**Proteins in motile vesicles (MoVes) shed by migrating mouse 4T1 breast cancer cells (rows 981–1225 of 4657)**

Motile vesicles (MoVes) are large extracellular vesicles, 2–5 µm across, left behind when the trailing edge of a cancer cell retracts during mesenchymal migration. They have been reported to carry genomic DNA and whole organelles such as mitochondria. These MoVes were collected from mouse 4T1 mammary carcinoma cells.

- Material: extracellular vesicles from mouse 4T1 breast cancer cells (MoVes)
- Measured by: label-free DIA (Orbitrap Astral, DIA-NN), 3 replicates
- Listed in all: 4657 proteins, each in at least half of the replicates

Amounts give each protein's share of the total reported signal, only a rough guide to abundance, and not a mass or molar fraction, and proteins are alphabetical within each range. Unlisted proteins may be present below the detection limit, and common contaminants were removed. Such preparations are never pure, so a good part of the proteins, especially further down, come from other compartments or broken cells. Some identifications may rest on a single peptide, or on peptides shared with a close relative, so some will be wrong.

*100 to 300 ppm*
Multidrug resistance-associated protein 1 (Abcc1) [O35379]: usual location: cell membrane and basolateral cell membrane; Costars family protein ABRACL (Abracl) [Q4KML4]; Adenylosuccinate synthetase isozyme 2 (Adss2) [P46664]: usual location: cytoplasm and mitochondrion; Acylglycerol kinase, mitochondrial (Agk) [Q9ESW4]: usual location: mitochondrion; 1-acyl-sn-glycerol-3-phosphate acyltransferase beta (Agpat2) [Q8K3K7]: usual location: endoplasmic reticulum; Alkyldihydroxyacetonephosphate synthase, peroxisomal (Agps) [Q8C0I1]: usual location: peroxisome; Aldo-keto reductase family 1 member A1 (Akr1a1) [Q9JII6]: usual location: cytoplasm and cytosol; Aldehyde dehydrogenase family 3 member A2 (Aldh3a2) [P47740]: usual location: membrane and microsome membrane; 4-trimethylaminobutyraldehyde dehydrogenase (Aldh9a1) [Q9JLJ2]: usual location: cytoplasm and cytosol; Anthrax toxin receptor 2 (Antxr2) [Q6DFX2]: usual location: membrane; Attractin (Atrn) [Q9WU60]: usual location: cell membrane; Bone morphogenetic protein 1 (Bmp1) [P98063]: usual location: Golgi and secreted; Glycoprotein-N-acetylgalactosamine 3-beta-galactosyltransferase 1 (C1galt1) [Q9JJ06]: usual location: membrane; CCN family member 2 (Ccn2) [P29268]: usual location: secreted and extracellular space; Charged multivesicular body protein 2a (Chmp2a) [Q9DB34]: usual location: late endosome membrane and cytoplasm; Chloride intracellular channel protein 4 (Clic4) [Q9QYB1]: usual location: cytoplasm and cytoskeleton; 2',3'-cyclic-nucleotide 3'-phosphodiesterase (Cnp) [P16330]: usual location: membrane and melanosome; Src substrate cortactin (Cttn) [Q60598]: usual location: cytoplasm and cytoskeleton.
DNA damage-binding protein 1 (Ddb1) [Q3U1J4]: usual location: cytoplasm and nucleus; ATP-dependent RNA helicase DHX30 (Dhx30) [Q99PU8]: usual location: cytoplasm and mitochondrion; DnaJ homolog subfamily C member 5 (Dnajc5) [P60904]: usual location: cytoplasm and cytosol; Dedicator of cytokinesis protein 9 (Dock9) [Q8BIK4]: usual location: endomembrane system; Dipeptidyl peptidase 2 (Dpp7) [Q9ET22]: usual location: lysosome and cytoplasmic vesicle; Desmoplakin (Dsp) [E9Q557]: usual location: cell junction and desmosome; tRNA-dihydrouridine(20) synthase [NAD(P)+]-like (Dus2) [Q9D7B1]: usual location: cytoplasm and endoplasmic reticulum; Enoyl-CoA hydratase domain-containing protein 2, mitochondrial (Echdc2) [Q3TLP5]: usual location: mitochondrion; EH domain-containing protein 2 (Ehd2) [Q8BH64]: usual location: cell membrane and membrane; EGF domain-specific O-linked N-acetylglucosamine transferase (Eogt) [Q8BYW9]: usual location: endoplasmic reticulum; Fatty acyl-CoA reductase 1 (Far1) [Q922J9]: usual location: peroxisome; Peptidyl-prolyl cis-trans isomerase FKBP4 (Fkbp4) [P30416]: usual location: cytoplasm and cytosol; Tissue alpha-L-fucosidase (Fuca1) [Q99LJ1]: usual location: lysosome; Galactocerebrosidase (Galc) [P54818]: usual location: lysosome; Guanine nucleotide-binding protein subunit alpha-13 (Gna13) [P27601]: usual location: membrane and melanosome; Guanine nucleotide-binding protein G(i) subunit alpha-3 (Gnai3) [Q9DC51]: usual location: cytoplasm and cell membrane; Guanine nucleotide-binding protein G(I)/G(S)/G(O) subunit gamma-5 (Gng5) [Q80SZ7]: usual location: cell membrane; Glypican-1 (Gpc1) [Q9QZF2]: usual location: cell membrane and endosome.
Gelsolin (Gsn) [P13020]: usual location: cytoplasm and cytoskeleton; Heme oxygenase 2 (Hmox2) [O70252]: usual location: microsome membrane and endoplasmic reticulum; Gamma-interferon-inducible lysosomal thiol reductase (Ifi30) [Q9ESY9]: usual location: secreted and lysosome; Insulin-like growth factor 1 receptor (Igf1r) [Q60751]: usual location: cell membrane; Immunoglobulin superfamily member 3 (Igsf3) [Q6ZQA6]: usual location: membrane; IST1 homolog (Ist1) [Q9CX00]: usual location: cytoplasmic vesicle and cytoplasm; Integrin beta-2 (Itgb2) [P11835]: usual location: cell membrane and membrane raft; Dyslexia-associated protein KIAA0319-like protein (Kiaa0319l) [Q8K135]: usual location: cytoplasmic granule membrane and Golgi; UPF0606 protein KIAA1549 (Kiaa1549) [Q68FD9]: usual location: membrane and cell projection; Neural cell adhesion molecule L1 (L1cam) [P11627]: usual location: cell membrane and cell projection; Neutrophil gelatinase-associated lipocalin (Lcn2) [P11672]: usual location: secreted and cytoplasmic granule lumen; Latent-transforming growth factor beta-binding protein 3 (Ltbp3) [Q61810]: usual location: secreted and extracellular space; Methylcrotonoyl-CoA carboxylase beta chain, mitochondrial (Mccc2) [Q3ULD5]: usual location: mitochondrion; Calcium uniporter protein, mitochondrial (Mcu) [Q3UMR5]: usual location: mitochondrion; Large ribosomal subunit protein bL27m (Mrpl27) [Q99N92]: usual location: mitochondrion; Large ribosomal subunit protein mL37 (Mrpl37) [Q921S7]: usual location: mitochondrion; Large ribosomal subunit protein uL29m (Mrpl47) [Q8K2Y7]: usual location: mitochondrion; Large ribosomal subunit protein mL49 (Mrpl49) [Q9CQ40]: usual location: mitochondrion.
Large ribosomal subunit protein mL62 (Mrpl58) [Q8R035]: usual location: mitochondrion; Small ribosomal subunit protein uS3m (Mrps24) [Q9CQV5]: usual location: mitochondrion; Small ribosomal subunit protein bS1m (Mrps28) [Q9CY16]: usual location: mitochondrion; Small ribosomal subunit protein mS33 (Mrps33) [Q9D2R8]: usual location: mitochondrion; S-methyl-5'-thioadenosine phosphorylase (Mtap) [Q9CQ65]: usual location: cytoplasm and nucleus; NADH dehydrogenase [ubiquinone] 1 alpha subcomplex subunit 7 (Ndufa7) [Q9Z1P6]: usual location: mitochondrion; NADH dehydrogenase [ubiquinone] 1 beta subcomplex subunit 2, mitochondrial (Ndufb2) [Q9CPU2]: usual location: mitochondrion; NADH dehydrogenase [ubiquinone] iron-sulfur protein 6, mitochondrial (Ndufs6) [P52503]: usual location: mitochondrion; Platelet-activating factor acetylhydrolase IB subunit beta (Pafah1b1) [P63005]: usual location: cytoplasm and cytoskeleton; 5'-3' exonuclease PLD3 (Pld3) [O35405]: usual location: endoplasmic reticulum and lysosome; Proteasome subunit beta type-3 (Psmb3) [Q9R1P1]: usual location: cytoplasm and nucleus; Phosphatidylglycerophosphatase and protein-tyrosine phosphatase 1 (Ptpmt1) [Q66GT5]: usual location: mitochondrion; Sulfhydryl oxidase 2 (Qsox2) [Q3TMX7]: usual location: membrane; Ras-related protein Rab-27A (Rab27a) [Q9ERI2]: usual location: membrane and melanosome; GTP-binding nuclear protein Ran (Ran) [P62827]: usual location: nucleus and cytoplasm; Aminopeptidase B (Rnpep) [Q8VCT3]: usual location: secreted; Large ribosomal subunit protein eL43 (Rpl37a) [P61514]: usual location: cytoplasm; Saccharopine dehydrogenase-like oxidoreductase (Sccpdh) [Q8R127].
Stromal cell-derived factor 2 (Sdf2) [Q9DCT5]: usual location: secreted; Signal peptidase complex catalytic subunit SEC11C (Sec11c) [Q9D8V7]: usual location: endoplasmic reticulum; Ethanolaminephosphotransferase 1 (Selenoi) [Q80TA1]: usual location: endoplasmic reticulum; SID1 transmembrane family member 2 (Sidt2) [Q8CIF6]: usual location: lysosome and cell membrane; Electrogenic aspartate/glutamate antiporter SLC25A12, mitochondrial (Slc25a12) [Q8BH59]: usual location: mitochondrion; Solute carrier family 25 member 33 (Slc25a33) [Q3TZX3]: usual location: mitochondrion; Equilibrative nucleoside transporter 2 (Slc29a2) [Q61672]: usual location: apical cell membrane and basolateral cell membrane; Solute carrier family 4 member 11 (Slc4a11) [A2AJN7]: usual location: cell membrane and basolateral cell membrane; Electrogenic sodium bicarbonate cotransporter 1 (Slc4a4) [O88343]: usual location: basolateral cell membrane and cell membrane; Sodium-dependent multivitamin transporter (Slc5a6) [Q5U4D8]: usual location: cell membrane and apical cell membrane; High affinity cationic amino acid transporter 1 (Slc7a1) [Q09143]: usual location: cell membrane; SPRY domain-containing protein 4 (Spryd4) [Q91WK1]; Proto-oncogene tyrosine-protein kinase Src (Src) [P05480]: usual location: cell membrane and mitochondrion; Succinate--CoA ligase [ADP/GDP-forming] subunit alpha, mitochondrial (Suclg1) [Q9WUM5]: usual location: mitochondrion; Surfeit locus protein 1 (Surf1) [P09925]: usual location: mitochondrion; Mitochondrial import inner membrane translocase subunit Tim9 (Timm9) [Q9WV98]: usual location: mitochondrion; Tight junction protein 1 (Tjp1) [P39447]: usual location: cell membrane and cell junction; Tight junction protein 2 (Tjp2) [Q9Z0U1]: usual location: cell junction and adherens junction.
Talin-1 (Tln1) [P26039]: usual location: cell projection and ruffle membrane; Transmembrane protein 14C (Tmem14c) [Q9CQN6]: usual location: mitochondrion; Protein kish-A (Tmem167a) [Q9CR64]: usual location: Golgi; Transmembrane protein 9B (Tmem9b) [Q9JJR8]: usual location: lysosome and early endosome membrane; Torsin-1B (Tor1b) [Q9ER41]: usual location: endoplasmic reticulum and nucleus; Translocating chain-associated membrane protein 1 (Tram1) [Q91V04]: usual location: endoplasmic reticulum; Elongation factor Ts, mitochondrial (Tsfm) [Q9CZR8]: usual location: mitochondrion; Thiosulfate sulfurtransferase (Tst) [P52196]: usual location: mitochondrion; Tubulin beta-5 chain (Tubb5) [P99024]: usual location: cytoplasm and cytoskeleton; Vang-like protein 1 (Vangl1) [Q80Z96]: usual location: cell membrane; Vacuolar protein sorting-associated protein 26A (Vps26a) [P40336]: usual location: cytoplasm and endosome membrane; Vacuolar protein sorting-associated protein 4B (Vps4b) [P46467]: usual location: late endosome membrane; Palmitoyltransferase ZDHHC20 (Zdhhc20) [Q5Y5T1]: usual location: Golgi and cell membrane.

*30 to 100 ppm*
Long-chain-fatty-acid--CoA ligase 4 (Acsl4) [Q9QUJ7]: usual location: mitochondrion and peroxisome; Delta-aminolevulinic acid dehydratase (Alad) [P10518]: usual location: cytoplasm and cytosol; Delta-1-pyrroline-5-carboxylate synthase (Aldh18a1) [Q9Z110]: usual location: mitochondrion; Aldehyde dehydrogenase family 3 member B1 (Aldh3b1) [Q80VQ0]: usual location: cell membrane; Annexin A11 (Anxa11) [P97384]: usual location: cytoplasm and melanosome; Annexin A4 (Anxa4) [P97429]: usual location: zymogen granule membrane; AP-2 complex subunit alpha-2 (Ap2a2) [P17427]: usual location: cell membrane and membrane; Adenine phosphoribosyltransferase (Aprt) [P08030]: usual location: cytoplasm; Arginase-1 (Arg1) [Q61176]: usual location: cytoplasm and cytoplasmic granule; Phospholipid-transporting ATPase IH (Atp11a) [P98197]: usual location: cell membrane and early endosome; Sarcoplasmic/endoplasmic reticulum calcium ATPase 2 (Atp2a2) [O55143]: usual location: endoplasmic reticulum and sarcoplasmic reticulum membrane; ATP synthase peripheral stalk subunit F6, mitochondrial (Atp5pf) [P97450]: usual location: mitochondrion; V-type proton ATPase 116 kDa subunit a 2 (Atp6v0a2) [P15920]: usual location: cell membrane and endosome membrane; Tyrosine-protein kinase receptor UFO (Axl) [Q00993]: usual location: cell membrane; N-acetyllactosaminide beta-1,3-N-acetylglucosaminyltransferase 2 (B3GNT2) [Q9Z222]: usual location: Golgi; BolA-like protein 1 (Bola1) [Q9D8S9]: usual location: mitochondrion.
Complement C4-B (C4b) [P01029]: usual location: secreted and cell surface; Carbonic anhydrase 12 (Ca12) [Q8CI85]: usual location: membrane and cell membrane; Caspase recruitment domain-containing protein 9 (Card9) [A2AIV8]: usual location: cytoplasm; CD9 antigen (Cd9) [P40240]: usual location: cell membrane and membrane; Centrosomal protein of 55 kDa (Cep55) [Q8BT07]: usual location: cytoplasm and cytoskeleton; Mitochondrial intermembrane space import and assembly protein 40 (Chchd4) [Q8VEA4]: usual location: mitochondrion; Cysteine-rich hydrophobic domain-containing protein 2 (Chic2) [Q9D9G3]: usual location: membrane and Golgi; Lipid scramblase CLPTM1L (Clptm1l) [Q8BXA5]: usual location: endoplasmic reticulum; Calsyntenin-1 (Clstn1) [Q9EPL2]: usual location: postsynaptic cell membrane and endoplasmic reticulum; UMP-CMP kinase (Cmpk1) [Q9DBP5]: usual location: nucleus and cytoplasm; Calponin-3 (Cnn3) [Q9DAW9]; Copine-3 (Cpne3) [Q8BT60]: usual location: nucleus and cytoplasm; Crooked neck-like protein 1 (Crnkl1) [P63154]: usual location: nucleus; Casein kinase I isoform gamma-3 (Csnk1g3) [Q8C4X2]: usual location: cytoplasm; Di-N-acetylchitobiase (Ctbs) [Q8R242]: usual location: lysosome; Beta-catenin-like protein 1 (Ctnnbl1) [Q9CWL8]: usual location: nucleus.
Aspartate--tRNA ligase, mitochondrial (Dars2) [Q8BIP0]: usual location: mitochondrion; Dolichol-phosphate mannosyltransferase subunit 1 (Dpm1) [O70152]: usual location: endoplasmic reticulum; Deoxyuridine 5'-triphosphate nucleotidohydrolase (Dut) [Q9CQ43]: usual location: nucleus; Eukaryotic initiation factor 4A-I (Eif4a1) [P60843]: usual location: cytoplasm and perinuclear region; Very long chain fatty acid elongase 1 (Elovl1) [Q9JLJ5]: usual location: endoplasmic reticulum; Epoxide hydrolase 1 (Ephx1) [Q9D379]: usual location: microsome membrane and endoplasmic reticulum; Receptor tyrosine-protein kinase erbB-3 (Erbb3) [Q61526]: usual location: membrane; S-formylglutathione hydrolase (Esd) [Q9R0P3]: usual location: cytoplasm and cytoplasmic vesicle; Electron transfer flavoprotein subunit beta (Etfb) [Q9DCW4]: usual location: mitochondrion; Limbin (Evc2) [Q8K1G2]: usual location: cell membrane and cytoplasm; Exostosin-2 (Ext2) [P70428]: usual location: Golgi and endoplasmic reticulum; Protein FAM210A (Fam210a) [Q8BGY7]: usual location: membrane and mitochondrion; FAST kinase domain-containing protein 2, mitochondrial (Fastkd2) [Q922E6]: usual location: mitochondrion; Flotillin-2 (Flot2) [Q60634]: usual location: cell membrane and membrane; GDP-fucose protein O-fucosyltransferase 4 (Fut11) [Q8BHC9]: usual location: endoplasmic reticulum; Glucose-6-phosphate 1-dehydrogenase X (G6pdx) [Q00612]: usual location: cytoplasm and cytosol.
Gap junction beta-3 protein (Gjb3) [P28231]: usual location: cell membrane and cell junction; Glycerol kinase (Gk) [Q64516]: usual location: mitochondrion and nucleus; Lactoylglutathione lyase (Glo1) [Q9CPU0]; Guanine nucleotide-binding protein G(I)/G(S)/G(O) subunit gamma-12 (Gng12) [Q9DAS9]: usual location: cell membrane; Very-long-chain (3R)-3-hydroxyacyl-CoA dehydratase 2 (Hacd2) [Q9D3B1]: usual location: endoplasmic reticulum; Very-long-chain (3R)-3-hydroxyacyl-CoA dehydratase 3 (Hacd3) [Q8K2C9]: usual location: endoplasmic reticulum; Interferon-induced transmembrane protein 2 (Ifitm2) [Q99J93]: usual location: cell membrane and lysosome; MICOS complex subunit Mic60 (Immt) [Q8CAQ8]: usual location: mitochondrion; Importin-5 (Ipo5) [Q8BKC5]: usual location: cytoplasm and nucleus; Ubiquitin-like protein ISG15 (Isg15) [Q64339]: usual location: cytoplasm and secreted; Potassium channel subfamily K member 1 (Kcnk1) [O08581]: usual location: cell membrane and recycling endosome; Inner nuclear membrane protein Man1 (Lemd3) [Q9WU40]: usual location: nucleus; Lipase maturation factor 1 (Lmf1) [Q3U3R4]: usual location: endoplasmic reticulum; Lysophospholipid acyltransferase 5 (Lpcat3) [Q91V01]: usual location: endoplasmic reticulum; Epididymis-specific alpha-mannosidase (Man2b2) [O54782]: usual location: secreted; Malonyl-CoA-acyl carrier protein transacylase, mitochondrial (Mcat) [Q8R3F5]: usual location: mitochondrion.
Hepatocyte growth factor receptor (Met) [P16056]: usual location: membrane; Mitochondrial pyruvate carrier 2 (Mpc2) [Q9D023]: usual location: mitochondrion; Myelin protein zero-like protein 3 (Mpzl3) [Q3V3F6]: usual location: membrane; Small ribosomal subunit protein uS10m (Mrps10) [Q80ZK0]: usual location: mitochondrion; Small ribosomal subunit protein uS11m (Mrps11) [Q9DCA2]: usual location: mitochondrion; Small ribosomal subunit protein uS12m (Mrps12) [O35680]: usual location: mitochondrion; Poly(A) RNA polymerase, mitochondrial (Mtpap) [Q9D0D3]: usual location: cytoplasm and mitochondrion; Myotrophin (Mtpn) [P62774]: usual location: cytoplasm and nucleus; Nck-associated protein 1 (Nckap1) [P28660]: usual location: cell membrane and cell projection; NEDD4 family-interacting protein 1 (Ndfip1) [Q8R0W6]: usual location: endosome membrane and Golgi; Complex I intermediate-associated protein 30, mitochondrial (Ndufaf1) [Q9CWX2]: usual location: mitochondrion; NADH dehydrogenase [ubiquinone] 1 alpha subcomplex assembly factor 3 (Ndufaf3) [Q9JKL4]: usual location: nucleus and mitochondrion; NADH dehydrogenase [ubiquinone] 1 subunit C2 (Ndufc2) [Q9CQ54]: usual location: mitochondrion; ADP-ribose pyrophosphatase, mitochondrial (Nudt9) [Q8BVU5]: usual location: mitochondrion; Platelet-activating factor acetylhydrolase IB subunit alpha2 (Pafah1b2) [Q61206]: usual location: cytoplasm; Platelet-activating factor acetylhydrolase IB subunit alpha1 (Pafah1b3) [Q61205]: usual location: cytoplasm.
Parkinson disease protein 7 homolog (Park7) [Q99LX0]: usual location: cell membrane and cytoplasm; Alpha-parvin (Parva) [Q9EPC1]: usual location: cell junction and focal adhesion; Pyruvate dehydrogenase protein X component, mitochondrial (Pdhx) [Q8BKZ9]: usual location: mitochondrion; [Pyruvate dehydrogenase (acetyl-transferring)] kinase isozyme 3, mitochondrial (Pdk3) [Q922H2]: usual location: mitochondrion; PDZ and LIM domain protein 5 (Pdlim5) [Q8CI51]: usual location: postsynaptic density and presynapse; GPI-anchor transamidase (Pigk) [Q9CXY9]: usual location: endoplasmic reticulum; Procollagen-lysine,2-oxoglutarate 5-dioxygenase 1 (Plod1) [Q9R0E2]: usual location: rough endoplasmic reticulum membrane; DNA-directed RNA polymerase, mitochondrial (Polrmt) [Q8BKF1]: usual location: mitochondrion; Protein O-linked-mannose beta-1,4-N-acetylglucosaminyltransferase 2 (Pomgnt2) [Q8BW41]: usual location: endoplasmic reticulum; Amidophosphoribosyltransferase (Ppat) [Q8CIH9]; Serine/threonine-protein phosphatase 2A catalytic subunit alpha isoform (Ppp2ca) [P63330]: usual location: cytoplasm and nucleus; Protein kinase C epsilon type (Prkce) [P16054]: usual location: cytoplasm and cytoskeleton; Pre-mRNA-processing factor 6 (Prpf6) [Q91YR7]: usual location: nucleus and nucleoplasm; Proteasome subunit alpha type-3 (Psma3) [O70435]: usual location: cytoplasm and nucleus; Serine/threonine-protein phosphatase 2A activator (Ptpa) [P58389]: usual location: cytoplasm and nucleus; Receptor-type tyrosine-protein phosphatase kappa (Ptprk) [P35822]: usual location: membrane.
Pseudouridylate synthase 1 homolog (Pus1) [Q9WU56]: usual location: nucleus and cytoplasm; Peroxidasin homolog (Pxdn) [Q3UQ28]: usual location: secreted and extracellular space; Ras-related protein Ral-A (Rala) [P63321]: usual location: cell membrane and cleavage furrow; RB1-inducible coiled-coil protein 1 (Rb1cc1) [Q9ESK9]: usual location: nucleus and cytoplasm; Oligoribonuclease, mitochondrial (Rexo2) [Q9D8S4]: usual location: mitochondrion and cytoplasm; Reactive oxygen species modulator 1 (Romo1) [P60603]: usual location: mitochondrion; Protein XRP2 (Rp2) [Q9EPK2]: usual location: cell membrane and cell projection; Ribose-5-phosphate isomerase (Rpia) [P47968]; Pseudouridylate synthase RPUSD4, mitochondrial (Rpusd4) [Q9CWX4]: usual location: mitochondrion and nucleus; Stromal cell-derived factor 2-like protein 1 (Sdf2l1) [Q9ESP1]: usual location: endoplasmic reticulum; Selenoprotein F (Selenof) [Q9ERR7]: usual location: endoplasmic reticulum; SH3 and PX domain-containing protein 2A (Sh3pxd2a) [O89032]: usual location: cytoplasm and cell projection; Protein shisa-4 (Shisa4) [Q8CA71]: usual location: membrane; Solute carrier family 12 member 9 (Slc12a9) [Q99MR3]: usual location: cell membrane and lysosome; Proton-coupled zinc antiporter SLC30A1 (Slc30a1) [Q60738]: usual location: cell membrane and basolateral cell membrane; Solute carrier family 38 member 10 (Slc38a10) [Q5I012]: usual location: membrane.
SWI/SNF complex subunit SMARCC1 (Smarcc1) [P97496]: usual location: nucleus and cytoplasm; CMP-N-acetylneuraminate-beta-galactosamide-alpha-2,3-sialyltransferase 4 (St3gal4) [Q91Y74]: usual location: Golgi; Syntaxin-18 (Stx18) [Q8VDS8]: usual location: endoplasmic reticulum and Golgi; Syntaxin-4 (Stx4) [P70452]: usual location: cell membrane and cell projection; Activated RNA polymerase II transcriptional coactivator p15 (Sub1) [P11031]: usual location: nucleus; Translational activator of cytochrome c oxidase 1 (Taco1) [Q8K0Z7]: usual location: mitochondrion; Very-long-chain enoyl-CoA reductase (Tecr) [Q9CY27]: usual location: endoplasmic reticulum; Testis-expressed protein 264 homolog (Tex264) [E9Q137]: usual location: endoplasmic reticulum and cytoplasmic vesicle; Mitochondrial import inner membrane translocase subunit Tim22 (Timm22) [Q9CQ85]: usual location: mitochondrion; Tubulointerstitial nephritis antigen-like (Tinagl1) [Q99JR5]: usual location: secreted; Transmembrane emp24 domain-containing protein 1 (Tmed1) [Q3V009]: usual location: cell membrane and endoplasmic reticulum; Transmembrane protein 161B (Tmem161b) [Q8C2L6]: usual location: cell membrane; Transmembrane protein 176B (Tmem176b) [Q9R1Q6]: usual location: nucleus; Toll-interacting protein (Tollip) [Q9QZ06]: usual location: cytoplasm and endosome; Mitochondrial import receptor subunit TOM6 homolog (Tomm6) [Q9CQN3]: usual location: mitochondrion; Torsin-1A (Tor1a) [Q9ER39]: usual location: endoplasmic reticulum and nucleus.
Torsin-1A-interacting protein 2 (Tor1aip2) [Q8BYU6]: usual location: endoplasmic reticulum and nucleus; Mitochondrial tRNA-specific 2-thiouridylase 1 (Trmu) [Q9DAT5]: usual location: mitochondrion; Translin (Tsn) [Q62348]: usual location: cytoplasm and nucleus; Tetraspanin-9 (Tspan9) [Q8BJU2]: usual location: membrane; Tubulin alpha-4A chain (Tuba4a) [P68368]: usual location: cytoplasm and cytoskeleton; Tubulin beta-6 chain (Tubb6) [Q922F4]: usual location: cytoplasm and cytoskeleton; Ubiquitin-conjugating enzyme E2 K (Ube2k) [P61087]: usual location: cytoplasm; Ubiquitin-conjugating enzyme E2 L3 (Ube2l3) [P68037]: usual location: nucleus and cytoplasm; Vitamin K epoxide reductase complex subunit 1-like protein 1 (Vkorc1l1) [Q6TEK5]: usual location: endoplasmic reticulum; Vacuolar ATPase assembly integral membrane protein Vma21 (Vma21) [Q78T54]: usual location: endoplasmic reticulum and cytoplasmic vesicle; Vesicle transport through interaction with t-SNAREs homolog 1B (Vti1b) [O88384]: usual location: early endosome membrane and late endosome membrane; von Willebrand factor A domain-containing protein 5A (Vwa5a) [Q99KC8]; WD repeat-containing protein 48 (Wdr48) [Q8BH57]: usual location: nucleus and cytoplasm; Tyrosine-protein kinase Yes (Yes1) [Q04736]: usual location: cell membrane and cytoplasm.